# tcyC – L-cystine import ATP-binding protein TcyC in Bacillus subtilis [P39456]

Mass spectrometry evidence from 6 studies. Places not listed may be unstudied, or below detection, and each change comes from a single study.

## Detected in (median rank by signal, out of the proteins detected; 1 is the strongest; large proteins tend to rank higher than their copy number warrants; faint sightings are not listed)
- pellicle biofilm	no. 410 of 2500 (1 study)
- cultured cells	no. 800 of 1800 (4 studies, 620 to 880)
- spores	no. 930 of 1800 (1 study)

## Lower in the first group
- Bacillus subtilis PY79 wild-type cells | 3% ethanol (60 min) vs untreated | 1.7× (n=3)
- Bacillus subtilis PY79 cells with stop codons in rsbRA and rsbS and deletion of other stressosome components | 3% ethanol (60 min) vs untreated, in rsbRA/rsbS stop-codon strain | 1.5× (n=3)
- pellicle biofilm of Bacillus subtilis NCIB 3610 | 20 h vs 8 h of biofilm growth | 2.1× (n=3)
- pellicle biofilm of Bacillus subtilis NCIB 3610 | 32 h vs 8 h of biofilm growth | 2.4× (n=3)